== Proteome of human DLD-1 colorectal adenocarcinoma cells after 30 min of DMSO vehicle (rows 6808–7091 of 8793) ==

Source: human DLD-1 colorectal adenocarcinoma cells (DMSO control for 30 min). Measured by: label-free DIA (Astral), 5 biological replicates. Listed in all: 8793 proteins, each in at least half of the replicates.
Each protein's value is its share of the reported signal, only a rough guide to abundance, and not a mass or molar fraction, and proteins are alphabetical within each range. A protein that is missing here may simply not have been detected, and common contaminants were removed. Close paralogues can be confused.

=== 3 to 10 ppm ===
ALMS1 (Centrosome-associated protein ALMS1); AMPD3 (AMP deaminase 3); ARHGAP11A (Rho GTPase-activating protein 11A); ARHGAP23 (Rho GTPase-activating protein 23); ARHGAP32 (Rho GTPase-activating protein 32); ATAD5 (ATPase family AAA domain-containing protein 5); ATF1 (Cyclic AMP-dependent transcription factor ATF-1); ATF7IP (Activating transcription factor 7-interacting protein 1); ATP13A3 (Polyamine-transporting ATPase 13A3); ATP7A (Copper-transporting ATPase 1); ATP8B1 (Phospholipid-transporting ATPase IC); ATXN1L (Ataxin-1-like).
ATXN7 (Ataxin-7); BARD1 (BRCA1-associated RING domain protein 1); BMP4 (Bone morphogenetic protein 4); BRMS1 (Breast cancer metastasis-suppressor 1); BTBD1 (BTB/POZ domain-containing protein 1); C19orf47 (Uncharacterized protein C19orf47); CA9 (Carbonic anhydrase 9); CAPN5 (Calpain-5); CCNL2 (Cyclin-L2); CD14 (Monocyte differentiation antigen CD14); CDC42EP2 (Cdc42 effector protein 2); CENPT (Centromere protein T).
CSNK1G1 (Casein kinase I isoform gamma-1); CSNK1G2 (Casein kinase I isoform gamma-2); CYB5D2 (Neuferricin); DAAM1 (Disheveled-associated activator of morphogenesis 1); DENND4A (C-myc promoter-binding protein); DGKZ (Diacylglycerol kinase zeta); DIP2A (Disco-interacting protein 2 homolog A); DNAL1 (Dynein axonemal light chain 1); E4F1 (Transcription factor E4F1); EPB41L4B (Band 4.1-like protein 4B); EPS8L1 (Epidermal growth factor receptor kinase substrate 8-like protein 1); EXPH5 (Exophilin-5).
FBH1 (F-box DNA helicase 1); FBXL12 (F-box/LRR-repeat protein 12); FBXO28 (F-box only protein 28); FBXW5 (F-box/WD repeat-containing protein 5); FOSL2 (Fos-related antigen 2); FOXA1 (Hepatocyte nuclear factor 3-alpha); FOXP4 (Forkhead box protein P4); FZD6 (Frizzled-6); GABPB2 (GA-binding protein subunit beta-2); GALNT4 (Polypeptide N-acetylgalactosaminyltransferase 4); GCH1 (GTP cyclohydrolase 1); GLI2 (Zinc finger protein GLI2).
GPRIN2 (G protein-regulated inducer of neurite outgrowth 2); HMGN4 (High mobility group nucleosome-binding domain-containing protein 4); ICOSLG (ICOS ligand); IGFBP4 (Insulin-like growth factor-binding protein 4); INAVA (Innate immunity activator protein); INO80B (INO80 complex subunit B); ISG20 (Interferon-stimulated gene 20 kDa protein); JOSD1 (Josephin-1); KATNBL1 (KATNB1-like protein 1); KDM6A (Lysine-specific demethylase 6A); KHNYN (Protein KHNYN); KIF16B (Kinesin-like protein KIF16B).
KLHL22 (Kelch-like protein 22); KMT5A (N-lysine methyltransferase KMT5A); LDAF1 (Lipid droplet assembly factor 1); MAD2L1BP (MAD2L1-binding protein); MAD2L2 (Mitotic spindle assembly checkpoint protein MAD2B); MAN2C1 (Alpha-mannosidase 2C1); MAPK7 (Mitogen-activated protein kinase 7); MED13 (Mediator of RNA polymerase II transcription subunit 13); METTL8 (tRNA N(3)-cytidine methyltransferase METTL8, mitochondrial); MINDY2 (Ubiquitin carboxyl-terminal hydrolase MINDY-2); MORC4 (MORC family CW-type zinc finger protein 4); MTFR1 (Mitochondrial fission regulator 1).
MYO5C (Unconventional myosin-Vc); NARF (Nuclear prelamin A recognition factor); NEK6 (Serine/threonine-protein kinase Nek6); NFIX (Nuclear factor 1 X-type); NOCT (Nocturnin); NPDC1 (Neural proliferation differentiation and control protein 1); NSD1 (Histone-lysine N-methyltransferase, H3 lysine-36 specific); NUMBL (Numb-like protein); NUS1 (Dehydrodolichyl diphosphate synthase complex subunit NUS1); OSTM1 (Osteopetrosis-associated transmembrane protein 1); OTUD3 (OTU domain-containing protein 3); PDP2 ([Pyruvate dehydrogenase [acetyl-transferring]]-phosphatase 2, mitochondrial).
PLAAT3 (Phospholipase A and acyltransferase 3); PLAT (Tissue-type plasminogen activator); PLCD1 (1-phosphatidylinositol 4,5-bisphosphate phosphodiesterase delta-1); PRSS23 (Serine protease 23); PTPRU (Receptor-type tyrosine-protein phosphatase U); RAB27B (Ras-related protein Rab-27B); RAP2A (Ras-related protein Rap-2a); RAPGEF1 (Rap guanine nucleotide exchange factor 1); RNF10 (E3 ubiquitin-protein ligase RNF10); RNF185 (E3 ubiquitin-protein ligase RNF185); SAMD9 (Sterile alpha motif domain-containing protein 9); SASS6 (Spindle assembly abnormal protein 6 homolog).
SCAP (Sterol regulatory element-binding protein cleavage-activating protein); SERGEF (Secretion-regulating guanine nucleotide exchange factor); SHB (SH2 domain-containing adapter protein B); SLC19A2 (Thiamine transporter 1); SLC38A9 (Neutral amino acid transporter 9); SLC46A1 (Proton-coupled folate transporter); SLC9A7 (Sodium/hydrogen exchanger 7); SMARCD3 (SWI/SNF-related matrix-associated actin-dependent regulator of chromatin subfamily D member 3); SMIM8 (Small integral membrane protein 8); SPATA33 (Spermatogenesis-associated protein 33); SREK1IP1 (Protein SREK1IP1); SSNA1 (Microtubule nucleation factor SSNA1).
TAF3 (Transcription initiation factor TFIID subunit 3); TAF9 (Transcription initiation factor TFIID subunit 9); TBC1D20 (TBC1 domain family member 20); TBC1D31 (TBC1 domain family member 31); TCTN3 (Tectonic-3); TFPT (TCF3 fusion partner); THEM4 (Acyl-coenzyme A thioesterase THEM4); TM7SF3 (Transmembrane 7 superfamily member 3); TMCO3 (Transmembrane and coiled-coil domain-containing protein 3); TMEM102 (Transmembrane protein 102); TMEM185B (Transmembrane protein 185B); TMEM63A (Mechanosensitive cation channel TMEM63A).
TMEM68 (DGAT1/2-independent enzyme synthesizing storage lipids); TRAPPC9 (Trafficking protein particle complex subunit 9); TRIM11 (E3 ubiquitin-protein ligase TRIM11); TRIM38 (E3 ubiquitin-protein ligase TRIM38); TRIM41 (E3 ubiquitin-protein ligase TRIM41); TRUB2 (Pseudouridylate synthase TRUB2, mitochondrial); TSEN2 (tRNA-splicing endonuclease subunit Sen2); TWNK (Twinkle mtDNA helicase); TXNL4B (Thioredoxin-like protein 4B); UBTD2 (Ubiquitin domain-containing protein 2); UQCC4 (Ubiquinol-cytochrome c reductase complex assembly factor 4); USP1 (Ubiquitin carboxyl-terminal hydrolase 1).
USP32 (Ubiquitin carboxyl-terminal hydrolase 32); VANGL1 (Vang-like protein 1); WDR19 (WD repeat-containing protein 19); WDR54 (WD repeat-containing protein 54); WDR81 (WD repeat-containing protein 81); WDR91 (WD repeat-containing protein 91); YAF2 (YY1-associated factor 2); YY1AP1 (YY1-associated protein 1); ZBTB21 (Zinc finger and BTB domain-containing protein 21); ZFP36L2 (mRNA decay activator protein ZFP36L2); ZFP62 (Zinc finger protein 62 homolog); ZFX (Zinc finger X-chromosomal protein).
ZIC2 (Zinc finger protein ZIC 2); ZKSCAN8 (Zinc finger protein with KRAB and SCAN domains 8); ZNF443 (Zinc finger protein 443); ZNF57 (Zinc finger protein 57); ZNF668 (Zinc finger protein 668); ZNRF1 (E3 ubiquitin-protein ligase ZNRF1); ZZZ3 (ZZ-type zinc finger-containing protein 3).

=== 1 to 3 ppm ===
ABL2 (Tyrosine-protein kinase ABL2); AFF1 (AF4/FMR2 family member 1); AGAP1 (Arf-GAP with GTPase, ANK repeat and PH domain-containing protein 1); ANKRD11 (Ankyrin repeat domain-containing protein 11); ANKRD46 (Ankyrin repeat domain-containing protein 46); ARHGEF10 (Rho guanine nucleotide exchange factor 10); ASB6 (Ankyrin repeat and SOCS box protein 6); ATG4A (Cysteine protease ATG4A); ATP2C2 (Calcium-transporting ATPase type 2C member 2); AXIN1 (Axin-1); B3GNT3 (N-acetyllactosaminide beta-1,3-N-acetylglucosaminyltransferase 3); BCAS3 (BCAS3 microtubule associated cell migration factor); BCL2L2 (Bcl-2-like protein 2); C6orf89 (Bombesin receptor-activated protein C6orf89); CASZ1 (Zinc finger protein castor homolog 1); CELSR1 (Cadherin EGF LAG seven-pass G-type receptor 1).
CHPF2 (Chondroitin sulfate glucuronyltransferase); CLCN2 (Chloride channel protein 2); CLDN7 (Claudin-7); CLOCK (Circadian locomoter output cycles protein kaput); COQ10B (Coenzyme Q-binding protein COQ10 homolog B, mitochondrial); DCAF10 (DDB1- and CUL4-associated factor 10); DENND2D (DENN domain-containing protein 2D); DENND4B (DENN domain-containing protein 4B); DEPDC5 (GATOR1 complex protein DEPDC5); DGKH (Diacylglycerol kinase eta); DNAJC14 (DnaJ homolog subfamily C member 14); DTL (Denticleless protein homolog); E2F3 (Transcription factor E2F3); E2F5 (Transcription factor E2F5); EME1 (Structure-specific endonuclease subunit EME1); ENTPD4 (Ectonucleoside triphosphate diphosphohydrolase 4).
ERBB3 (Receptor tyrosine-protein kinase erbB-3); ESCO2 (N-acetyltransferase ESCO2); FA2H (Fatty acid 2-hydroxylase); FAM171B (Protein FAM171B); FANCA (Fanconi anemia group A protein); FBXO5 (F-box only protein 5); FCHSD1 (F-BAR and double SH3 domains protein 1); FEZ2 (Fasciculation and elongation protein zeta-2); FGFBP1 (Fibroblast growth factor-binding protein 1); FMNL3 (Formin-like protein 3); FUT11 (GDP-fucose protein O-fucosyltransferase 4); FYTTD1 (UAP56-interacting factor); G6PC3 (Glucose-6-phosphatase 3); GIGYF1 (GRB10-interacting GYF protein 1); GPN2 (GPN-loop GTPase 2); GPRC5C (G-protein coupled receptor family C group 5 member C).
GULP1 (PTB domain-containing engulfment adapter protein 1); HASPIN (Serine/threonine-protein kinase haspin); HOMEZ (Homeobox and leucine zipper protein Homez); HSPA12A (Heat shock 70 kDa protein 12A); IFT88 (Intraflagellar transport protein 88 homolog); INPP4B (Inositol polyphosphate 4-phosphatase type II); IQSEC2 (IQ motif and SEC7 domain-containing protein 2); ISYNA1 (Inositol-3-phosphate synthase 1); ITGB3BP (Centromere protein R); JRKL (Jerky protein homolog-like); KCNJ10 (ATP-sensitive inward rectifier potassium channel 10); KIRREL1 (Kin of IRRE-like protein 1); KLK6 (Kallikrein-6); KMT2B (Histone-lysine N-methyltransferase 2B); KMT2C (Histone-lysine N-methyltransferase 2C); LIN9 (Protein lin-9 homolog).
MARCHF6 (E3 ubiquitin-protein ligase MARCHF6); MIB2 (E3 ubiquitin-protein ligase MIB2); MSL1 (Male-specific lethal 1 homolog); MTF2 (Metal-response element-binding transcription factor 2); MTMR10 (Myotubularin-related protein 10); MUS81 (Structure-specific endonuclease subunit MUS81); N4BP2 (NEDD4-binding protein 2); NR3C1 (Glucocorticoid receptor); NSMAF (Protein FAN); OFD1 (Centriole and centriolar satellite protein OFD1); PARP12 (Protein mono-ADP-ribosyltransferase PARP12); PDCD7 (Programmed cell death protein 7); PFKFB3 (6-phosphofructo-2-kinase/fructose-2,6-bisphosphatase 3); PHF19 (PHD finger protein 19); PKN3 (Serine/threonine-protein kinase N3); PLEKHG4 (Puratrophin-1).
PLEKHO2 (Pleckstrin homology domain-containing family O member 2); PMS2CL (Protein PMS2CL); POLR3H (DNA-directed RNA polymerase III subunit RPC8); RAB11FIP2 (Rab11 family-interacting protein 2); RASA2 (Ras GTPase-activating protein 2); RECQL4 (ATP-dependent DNA helicase Q4); REPS2 (RalBP1-associated Eps domain-containing protein 2); SCYL3 (Protein-associating with the carboxyl-terminal domain of ezrin); SECISBP2L (Selenocysteine insertion sequence-binding protein 2-like); SEL1L3 (Protein sel-1 homolog 3); SELENOK (Selenoprotein K); SELENOT (Thioredoxin reductase-like selenoprotein T); SEPTIN3 (Neuronal-specific septin-3); SFR1 (Swi5-dependent recombination DNA repair protein 1 homolog); SH3BP5L (SH3 domain-binding protein 5-like); SHROOM1 (Protein Shroom1).
SLC39A11 (Zinc transporter ZIP11); SMCR8 (Guanine nucleotide exchange protein SMCR8); SNAPC1 (snRNA-activating protein complex subunit 1); SNX33 (Sorting nexin-33); STRIP2 (Striatin-interacting protein 2); TAF1C (TATA box-binding protein-associated factor RNA polymerase I subunit C); TAPT1 (Transmembrane anterior posterior transformation protein 1 homolog); TBC1D7 (TBC1 domain family member 7); TEDC1 (Tubulin epsilon and delta complex protein 1); TICAM1 (TIR domain-containing adapter molecule 1); TLE1 (Transducin-like enhancer protein 1); TLR2 (Toll-like receptor 2); TMCC3 (Transmembrane and coiled-coil domain protein 3); TMEM120A (Transmembrane protein 120A); TMEM131 (Transmembrane protein 131); TMEM132A (Transmembrane protein 132A).
TMEM186 (Transmembrane protein 186); TMEM208 (Transmembrane protein 208); TMEM248 (Transmembrane protein 248); TMPPE (Transmembrane protein with metallophosphoesterase domain); TNFRSF10D (Tumor necrosis factor receptor superfamily member 10D); TPRA1 (Transmembrane protein adipocyte-associated 1); TRIM5 (Tripartite motif-containing protein 5); TRMO (tRNA (adenine(37)-N6)-methyltransferase); TSKU (Tsukushi); UBE2J2 (Ubiquitin-conjugating enzyme E2 J2); USB1 (U6 snRNA phosphodiesterase 1); USP46 (Ubiquitin carboxyl-terminal hydrolase 46); UVSSA (UV-stimulated scaffold protein A); WWC1 (Protein KIBRA); XPR1 (Solute carrier family 53 member 1); ZCCHC4 (rRNA N(6)-adenosine-methyltransferase ZCCHC4).
ZHX2 (Zinc fingers and homeoboxes protein 2); ZNF106 (Zinc finger protein 106); ZNF277 (Zinc finger protein 277); ZNF367 (Zinc finger protein 367); ZNF724 (Zinc finger protein 724).